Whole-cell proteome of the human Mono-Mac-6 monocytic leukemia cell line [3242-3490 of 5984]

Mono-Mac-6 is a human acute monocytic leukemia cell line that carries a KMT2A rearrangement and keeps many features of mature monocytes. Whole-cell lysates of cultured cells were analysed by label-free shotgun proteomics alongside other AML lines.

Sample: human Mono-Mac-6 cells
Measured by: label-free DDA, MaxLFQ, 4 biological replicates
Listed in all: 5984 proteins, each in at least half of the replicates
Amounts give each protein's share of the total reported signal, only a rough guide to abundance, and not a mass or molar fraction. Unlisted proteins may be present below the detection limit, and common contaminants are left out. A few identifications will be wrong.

| gene name | protein | amount (ppm) | found in |
| --- | --- | --- | --- |
| MRPL10 | Large ribosomal subunit protein uL10m | 25 | 4/4 |
| TOR1B | Torsin-1B | 25 | 4/4 |
| TATDN1 | Deoxyribonuclease TATDN1 | 25 | 4/4 |
| POM121 | Nuclear envelope pore membrane protein POM 121 | 25 | 4/4 |
| ANO6 | Anoctamin-6 | 25 | 4/4 |
| CNOT2 | CCR4-NOT transcription complex subunit 2 | 25 | 4/4 |
| COA6 | Cytochrome c oxidase assembly factor 6 homolog | 25 | 4/4 |
| FAM32A | Protein FAM32A | 25 | 4/4 |
| CD151 | CD151 antigen | 25 | 4/4 |
| IST1 | IST1 homolog | 25 | 4/4 |
| TBCC | Tubulin-specific chaperone C | 25 | 4/4 |
| PUM2 | Pumilio homolog 2 | 25 | 4/4 |
| MTPAP | Poly(A) RNA polymerase, mitochondrial | 25 | 4/4 |
| NEK7 | Serine/threonine-protein kinase Nek7 | 25 | 4/4 |
| EIF4EBP2 | Eukaryotic translation initiation factor 4E-binding protein 2 | 25 | 4/4 |
| ANAPC5 | Anaphase-promoting complex subunit 5 | 25 | 4/4 |
| MTCL2 | Microtubule cross-linking factor 2 | 25 | 3/4 |
| USP36 | Ubiquitin carboxyl-terminal hydrolase 36 | 25 | 4/4 |
| SDCBP | Syntenin-1 | 25 | 4/4 |
| MTR | Methionine synthase | 25 | 4/4 |
| USP34 | Ubiquitin carboxyl-terminal hydrolase 34 | 25 | 4/4 |
| HS1BP3 | HCLS1-binding protein 3 | 25 | 4/4 |
| MCEMP1 | Mast cell-expressed membrane protein 1 | 25 | 4/4 |
| ATRIP | ATR-interacting protein | 25 | 3/4 |
| NELFE | Negative elongation factor E | 25 | 4/4 |
| NMRAL1 | NmrA-like family domain-containing protein 1 | 25 | 4/4 |
| FRY | Protein furry homolog | 25 | 4/4 |
| HSBP1 | Heat shock factor-binding protein 1 | 25 | 4/4 |
| KIF1B | Kinesin-like protein KIF1B | 25 | 4/4 |
| GTF3C3 | General transcription factor 3C polypeptide 3 | 25 | 4/4 |
| CD93 | Complement component C1q receptor | 25 | 4/4 |
| IFI30 | Gamma-interferon-inducible lysosomal thiol reductase | 25 | 4/4 |
| MROH1 | Maestro heat-like repeat-containing protein family member 1 | 25 | 4/4 |
| EVL | Ena/VASP-like protein | 25 | 4/4 |
| CHD8 | Chromodomain-helicase-DNA-binding protein 8 | 25 | 4/4 |
| EIF2D | Eukaryotic translation initiation factor 2D | 25 | 4/4 |
| RDH13 | Retinol dehydrogenase 13 | 25 | 4/4 |
| THOC7 | THO complex subunit 7 | 25 | 4/4 |
| MANBA | Beta-mannosidase | 25 | 4/4 |
| NDUFB6 | NADH dehydrogenase [ubiquinone] 1 beta subcomplex subunit 6 | 25 | 4/4 |
| HIKESHI | Protein Hikeshi | 25 | 4/4 |
| GOSR1 | Golgi SNAP receptor complex member 1 | 25 | 4/4 |
| FIS1 | Mitochondrial fission 1 protein | 25 | 4/4 |
| SMAD3 | Mothers against decapentaplegic homolog 3 | 25 | 4/4 |
| TIMM17B | Mitochondrial import inner membrane translocase subunit Tim17-B | 25 | 4/4 |
| TNKS1BP1 | 182 kDa tankyrase-1-binding protein | 25 | 4/4 |
| RBM19 | Probable RNA-binding protein 19 | 25 | 4/4 |
| GTF2E1 | General transcription factor IIE subunit 1 | 25 | 4/4 |
| TGFBR1 | TGF-beta receptor type-1 | 25 | 4/4 |
| VTI1B | Vesicle transport through interaction with t-SNAREs homolog 1B | 25 | 4/4 |
| MRPL42 | Large ribosomal subunit protein mL42 | 25 | 4/4 |
| NAGK | N-acetyl-D-glucosamine kinase | 25 | 4/4 |
| IRS2 | Insulin receptor substrate 2 | 25 | 4/4 |
| KANK2 | KN motif and ankyrin repeat domain-containing protein 2 | 25 | 2/4 |
| CXorf38 | Uncharacterized protein CXorf38 | 25 | 4/4 |
| WDR91 | WD repeat-containing protein 91 | 25 | 4/4 |
| TRIM65 | E3 ubiquitin-protein ligase TRIM65 | 25 | 4/4 |
| PLEKHO2 | Pleckstrin homology domain-containing family O member 2 | 25 | 4/4 |
| ELF1 | ETS-related transcription factor Elf-1 | 24 | 4/4 |
| LRWD1 | Leucine-rich repeat and WD repeat-containing protein 1 | 24 | 4/4 |
| RAP2B | Ras-related protein Rap-2b | 24 | 4/4 |
| RBM33 | RNA-binding protein 33 | 24 | 4/4 |
| UBE2E1 | Ubiquitin-conjugating enzyme E2 E1 | 24 | 4/4 |
| DPYSL3 | Dihydropyrimidinase-related protein 3 | 24 | 4/4 |
| IL17RA | Interleukin-17 receptor A | 24 | 4/4 |
| MRPS35 | Small ribosomal subunit protein mS35 | 24 | 4/4 |
| RPAP1 | RNA polymerase II-associated protein 1 | 24 | 4/4 |
| DDX49 | Probable ATP-dependent RNA helicase DDX49 | 24 | 4/4 |
| ACSS2 | Acetyl-coenzyme A synthetase, cytoplasmic | 24 | 4/4 |
| PTCD1 | Pentatricopeptide repeat-containing protein 1, mitochondrial | 24 | 4/4 |
| MRPL57 | Large ribosomal subunit protein mL63 | 24 | 4/4 |
| TDP1 | Tyrosyl-DNA phosphodiesterase 1 | 24 | 4/4 |
| TRAPPC12 | Trafficking protein particle complex subunit 12 | 24 | 4/4 |
| KDELR1 | ER lumen protein-retaining receptor 1 | 24 | 4/4 |
| EMC8 | ER membrane protein complex subunit 8 | 24 | 4/4 |
| PARP14 | Protein mono-ADP-ribosyltransferase PARP14 | 24 | 4/4 |
| PITPNA | Phosphatidylinositol transfer protein alpha isoform | 24 | 4/4 |
| MYD88 | Myeloid differentiation primary response protein MyD88 | 24 | 4/4 |
| NDUFS8 | NADH dehydrogenase [ubiquinone] iron-sulfur protein 8, mitochondrial | 24 | 4/4 |
| SMC5 | Structural maintenance of chromosomes protein 5 | 24 | 4/4 |
| ARID1B | AT-rich interactive domain-containing protein 1B | 24 | 4/4 |
| NUDCD2 | NudC domain-containing protein 2 | 24 | 4/4 |
| RABL3 | Rab-like protein 3 | 24 | 4/4 |
| STX5 | Syntaxin-5 | 24 | 4/4 |
| GABPB1 | GA-binding protein subunit beta-1 | 24 | 4/4 |
| CD68 | Macrosialin | 24 | 4/4 |
| NCF2 | Neutrophil cytosol factor 2 | 24 | 4/4 |
| BRPF1 | Peregrin | 24 | 4/4 |
| EZH2 | Histone-lysine N-methyltransferase EZH2 | 24 | 4/4 |
| CC2D1A | Coiled-coil and C2 domain-containing protein 1A | 24 | 4/4 |
| PRAM1 | PML-RARA-regulated adapter molecule 1 | 24 | 4/4 |
| MRPL27 | Large ribosomal subunit protein bL27m | 24 | 4/4 |
| MORF4L2 | Mortality factor 4-like protein 2 | 24 | 4/4 |
| HSF1 | Heat shock factor protein 1 | 24 | 4/4 |
| TNPO2 | Transportin-2 | 24 | 4/4 |
| USP32 | Ubiquitin carboxyl-terminal hydrolase 32 | 24 | 4/4 |
| GALM | Galactose mutarotase | 24 | 4/4 |
| PSD4 | PH and SEC7 domain-containing protein 4 | 24 | 4/4 |
| IER3IP1 | Immediate early response 3-interacting protein 1 | 24 | 4/4 |
| FOXRED1 | FAD-dependent oxidoreductase domain-containing protein 1 | 24 | 4/4 |
| LANCL1 | Glutathione S-transferase LANCL1 | 24 | 4/4 |
| RCC1L | RCC1-like G exchanging factor-like protein | 24 | 4/4 |
| VMA21 | Vacuolar ATPase assembly integral membrane protein VMA21 | 24 | 4/4 |
| MRPS25 | Small ribosomal subunit protein mS25 | 24 | 4/4 |
| CNOT10 | CCR4-NOT transcription complex subunit 10 | 24 | 4/4 |
| NOP53 | Ribosome biogenesis protein NOP53 | 24 | 4/4 |
| KIAA0930 | Uncharacterized protein KIAA0930 | 24 | 4/4 |
| BACC1 | BPTF-associated chromatin complex component 1 | 24 | 4/4 |
| RPIA | Ribose-5-phosphate isomerase | 24 | 4/4 |
| HACL1 | 2-hydroxyacyl-CoA lyase 1 | 24 | 4/4 |
| FAM91A1 | Protein FAM91A1 | 24 | 4/4 |
| KIF22 | Kinesin-like protein KIF22 | 24 | 4/4 |
| POLE | DNA polymerase epsilon catalytic subunit A | 24 | 4/4 |
| IL16 | Pro-interleukin-16 | 24 | 4/4 |
| STX18 | Syntaxin-18 | 24 | 4/4 |
| WASHC4 | WASH complex subunit 4 | 24 | 4/4 |
| OARD1 | ADP-ribose glycohydrolase OARD1 | 24 | 4/4 |
| QDPR | Dihydropteridine reductase | 24 | 4/4 |
| RASA1 | Ras GTPase-activating protein 1 | 23 | 4/4 |
| LIN7C | Protein lin-7 homolog C | 23 | 4/4 |
| MECP2 | Methyl-CpG-binding protein 2 | 23 | 4/4 |
| CDC123 | Translation initiation factor eIF2 assembly protein | 23 | 4/4 |
| MKRN2 | E3 ubiquitin-protein ligase makorin-2 | 23 | 4/4 |
| DCAF1 | DDB1- and CUL4-associated factor 1 | 23 | 4/4 |
| PAIP2 | Polyadenylate-binding protein-interacting protein 2 | 23 | 4/4 |
| MRPL2 | Large ribosomal subunit protein uL2m | 23 | 4/4 |
| ARRB1 | Beta-arrestin-1 | 23 | 4/4 |
| CPNE3 | Copine-3 | 23 | 4/4 |
| MSH3 | DNA mismatch repair protein Msh3 | 23 | 4/4 |
| BAG3 | BAG family molecular chaperone regulator 3 | 23 | 4/4 |
| ACSF3 | Malonate--CoA ligase ACSF3, mitochondrial | 23 | 4/4 |
| RBM47 | RNA-binding protein 47 | 23 | 4/4 |
| LNPK | Endoplasmic reticulum junction formation protein lunapark | 23 | 4/4 |
| NGDN | Neuroguidin | 23 | 4/4 |
| DNAJC19 | Mitochondrial import inner membrane translocase subunit TIM14 | 23 | 4/4 |
| ARMCX3 | Armadillo repeat-containing X-linked protein 3 | 23 | 4/4 |
| TAF4 | Transcription initiation factor TFIID subunit 4 | 23 | 4/4 |
| EIF4E2 | Eukaryotic translation initiation factor 4E type 2 | 23 | 4/4 |
| NUDT9 | ADP-ribose pyrophosphatase, mitochondrial | 23 | 4/4 |
| UBE2E2 | Ubiquitin-conjugating enzyme E2 E2 | 23 | 4/4 |
| EXOC6 | Exocyst complex component 6 | 23 | 4/4 |
| CDC27 | Cell division cycle protein 27 homolog | 23 | 4/4 |
| ACBD6 | Acyl-CoA-binding domain-containing protein 6 | 23 | 4/4 |
| ORC3 | Origin recognition complex subunit 3 | 23 | 4/4 |
| TBC1D9B | TBC1 domain family member 9B | 23 | 4/4 |
| NDUFB5 | NADH dehydrogenase [ubiquinone] 1 beta subcomplex subunit 5, mitochondrial | 23 | 4/4 |
| PTPRJ | Receptor-type tyrosine-protein phosphatase eta | 23 | 4/4 |
| TLE3 | Transducin-like enhancer protein 3 | 23 | 4/4 |
| NUF2 | Kinetochore protein Nuf2 | 23 | 4/4 |
| ZNF787 | Zinc finger protein 787 | 23 | 4/4 |
| RPUSD4 | Pseudouridylate synthase RPUSD4, mitochondrial | 23 | 4/4 |
| SLC39A7 | Zinc transporter SLC39A7 | 23 | 4/4 |
| DPAGT1 | UDP-N-acetylglucosamine--dolichyl-phosphate N-acetylglucosaminephosphotransferase | 23 | 4/4 |
| NUDT16L1 | Tudor-interacting repair regulator protein | 23 | 4/4 |
| ALDH6A1 | Methylmalonate-semialdehyde/malonate-semialdehyde dehydrogenase [acylating], mitochondrial | 23 | 4/4 |
| RILPL2 | RILP-like protein 2 | 23 | 4/4 |
| TDP2 | Tyrosyl-DNA phosphodiesterase 2 | 23 | 4/4 |
| CAMSAP1 | Calmodulin-regulated spectrin-associated protein 1 | 23 | 4/4 |
| PBK | Lymphokine-activated killer T-cell-originated protein kinase | 23 | 4/4 |
| SLC17A5 | Sialin | 23 | 4/4 |
| MRPS18B | Small ribosomal subunit protein mS40 | 23 | 4/4 |
| LMO7 | LIM domain only protein 7 | 23 | 4/4 |
| CST3 | Cystatin-C | 23 | 4/4 |
| SYNRG | Synergin gamma | 23 | 4/4 |
| NUDT2 | Bis(5'-nucleosyl)-tetraphosphatase [asymmetrical] | 23 | 4/4 |
| PTPRE | Receptor-type tyrosine-protein phosphatase epsilon | 23 | 4/4 |
| ACTR10 | Actin-related protein 10 | 23 | 4/4 |
| CD2BP2 | CD2 antigen cytoplasmic tail-binding protein 2 | 23 | 4/4 |
| SP1 | Transcription factor Sp1 | 23 | 4/4 |
| RABGAP1 | Rab GTPase-activating protein 1 | 23 | 4/4 |
| OSBPL5 | Oxysterol-binding protein-related protein 5 | 23 | 4/4 |
| DTX3L | E3 ubiquitin-protein ligase DTX3L | 23 | 4/4 |
| RCL1 | RNA 3'-terminal phosphate cyclase-like protein | 23 | 4/4 |
| UNK | RING finger protein unkempt homolog | 23 | 4/4 |
| MAPK3 | Mitogen-activated protein kinase 3 | 23 | 4/4 |
| RBPJ | Recombining binding protein suppressor of hairless | 23 | 4/4 |
| EXOSC5 | Exosome complex component RRP46 | 23 | 4/4 |
| RPUSD2 | Pseudouridylate synthase RPUSD2 | 23 | 4/4 |
| ACOT8 | Acyl-coenzyme A thioesterase 8 | 23 | 4/4 |
| SPIN1 | Spindlin-1 | 23 | 4/4 |
| OSBPL9 | Oxysterol-binding protein-related protein 9 | 23 | 4/4 |
| LRRC8D | Volume-regulated anion channel subunit LRRC8D | 23 | 4/4 |
| TOLLIP | Toll-interacting protein | 23 | 4/4 |
| F5H0B0 |  | 23 | 4/4 |
| TIMM23/TIMM23B | Mitochondrial import inner membrane translocase subunit Tim23 | 23 | 4/4 |
| MRPL24 | Large ribosomal subunit protein uL24m | 23 | 4/4 |
| CHMP2B | Charged multivesicular body protein 2b | 22 | 4/4 |
| NDUFB7 | NADH dehydrogenase [ubiquinone] 1 beta subcomplex subunit 7 | 22 | 4/4 |
| DRG2 | Developmentally-regulated GTP-binding protein 2 | 22 | 4/4 |
| OBI1 | ORC ubiquitin ligase 1 | 22 | 4/4 |
| IMPA2 | Inositol monophosphatase 2 | 22 | 4/4 |
| TOMM7 | Mitochondrial import receptor subunit TOM7 homolog | 22 | 4/4 |
| HAX1 | HCLS1-associated protein X-1 | 22 | 4/4 |
| USP11 | Ubiquitin carboxyl-terminal hydrolase 11 | 22 | 4/4 |
| PRKAR2B | cAMP-dependent protein kinase type II-beta regulatory subunit | 22 | 4/4 |
| NCAPG2 | Condensin-2 complex subunit G2 | 22 | 4/4 |
| BECN1 | Beclin-1 | 22 | 4/4 |
| CHLSN | Protein cholesin | 22 | 4/4 |
| ROMO1 | Reactive oxygen species modulator 1 | 22 | 4/4 |
| USP25 | Ubiquitin carboxyl-terminal hydrolase 25 | 22 | 4/4 |
| TIMM21 | Mitochondrial import inner membrane translocase subunit Tim21 | 22 | 4/4 |
| PRPF39 | Pre-mRNA-processing factor 39 | 22 | 4/4 |
| URI1 | Unconventional prefoldin RPB5 interactor 1 | 22 | 4/4 |
| PHKA2 | Phosphorylase b kinase regulatory subunit alpha, liver isoform | 22 | 4/4 |
| Q6ZSR9 | Uncharacterized protein FLJ45252 | 22 | 4/4 |
| NDUFAF1 | Complex I intermediate-associated protein 30, mitochondrial | 22 | 4/4 |
| BLOC1S5 | Biogenesis of lysosome-related organelles complex 1 subunit 5 | 22 | 4/4 |
| PAXBP1 | PAX3- and PAX7-binding protein 1 | 22 | 4/4 |
| VPS51 | Vacuolar protein sorting-associated protein 51 homolog | 22 | 4/4 |
| ABHD16A | Phosphatidylserine lipase ABHD16A | 22 | 4/4 |
| CHMP5 | Charged multivesicular body protein 5 | 22 | 4/4 |
| ADA | Adenosine deaminase | 22 | 4/4 |
| KIF13B | Kinesin-like protein KIF13B | 22 | 4/4 |
| SYNE1 | Nesprin-1 | 22 | 4/4 |
| RAB8B | Ras-related protein Rab-8B | 22 | 4/4 |
| MRPL40 | Large ribosomal subunit protein mL40 | 22 | 4/4 |
| APOOL | MICOS complex subunit MIC27 | 22 | 4/4 |
| PPIL3 | Peptidyl-prolyl cis-trans isomerase-like 3 | 22 | 4/4 |
| HLTF | Helicase-like transcription factor | 22 | 4/4 |
| TXNRD2 | Thioredoxin reductase 2, mitochondrial | 22 | 4/4 |
| MRPS26 | Small ribosomal subunit protein mS26 | 22 | 4/4 |
| RRAGC | Ras-related GTP-binding protein C | 22 | 4/4 |
| CENPC | Centromere protein C | 22 | 4/4 |
| EXOSC8 | Exosome complex component RRP43 | 22 | 4/4 |
| TMED8 | Protein TMED8 | 22 | 4/4 |
| MARS2 | Methionine--tRNA ligase, mitochondrial | 22 | 4/4 |
| WAC | WW domain-containing adapter protein with coiled-coil | 22 | 4/4 |
| NUBP1 | Cytosolic Fe-S cluster assembly factor NUBP1 | 22 | 4/4 |
| SLC27A4 | Long-chain fatty acid transport protein 4 | 22 | 4/4 |
| GADD45GIP1 | Large ribosomal subunit protein mL64 | 22 | 4/4 |
| CPNE2 | Copine-2 | 22 | 4/4 |
| TRIP13 | Pachytene checkpoint protein 2 homolog | 22 | 4/4 |
| OTUD6B | Deubiquitinase OTUD6B | 22 | 4/4 |
| MRPS6 | Small ribosomal subunit protein bS6m | 22 | 4/4 |
| MRPL18 | Large ribosomal subunit protein uL18m | 22 | 4/4 |
| KGD4 | Alpha-ketoglutarate dehydrogenase component 4 | 22 | 4/4 |
| NDUFA2 | NADH dehydrogenase [ubiquinone] 1 alpha subcomplex subunit 2 | 22 | 4/4 |
| PPCS | Phosphopantothenate--cysteine ligase | 22 | 4/4 |
| HPF1 | Histone PARylation factor 1 | 22 | 4/4 |
| RAB11B | Ras-related protein Rab-11B | 22 | 4/4 |
| SLAIN1 | SLAIN motif-containing protein 1 | 22 | 4/4 |
| PCLAF | PCNA-associated factor | 22 | 4/4 |
| MVD | Diphosphomevalonate decarboxylase | 22 | 4/4 |
| GLMN | Glomulin | 22 | 4/4 |
| NUDT19 | Acyl-coenzyme A diphosphatase NUDT19 | 22 | 4/4 |
| CCZ1/CCZ1B | Vacuolar fusion protein CCZ1 homolog | 22 | 4/4 |
| TBC1D2 | TBC1 domain family member 2A | 22 | 4/4 |
| OXR1 | Oxidation resistance protein 1 | 22 | 4/4 |
| ZFP36L2 | mRNA decay activator protein ZFP36L2 | 22 | 4/4 |